== Streptomyces coelicolor actII-2 (Probable actinorhodin transporter) ==

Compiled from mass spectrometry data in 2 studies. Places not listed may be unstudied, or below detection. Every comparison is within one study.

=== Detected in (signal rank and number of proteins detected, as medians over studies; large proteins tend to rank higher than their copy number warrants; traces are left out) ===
cultured cells; rank 840 of 2100 (1 study)

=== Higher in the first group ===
Streptomyces coelicolor colonies grown on SFM agar | strain 2H1A vs wild type | 3.1-fold (n=3)
Streptomyces coelicolor colonies grown on SFM agar | strain 2H1I vs wild type | 1.8-fold (n=3)
Streptomyces coelicolor colonies grown on SFM agar | strain 8H1B vs wild type | 2-fold (n=3)
Streptomyces coelicolor colonies grown on SFM agar | strain 9H1B vs wild type | 2.1-fold (n=3)
Streptomyces coelicolor A3(2) scbA deletion strains grown on solid 79NG medium | atrA overexpression vs empty vector, both in scbA deletion strain, 27 h | 20-fold (n=3)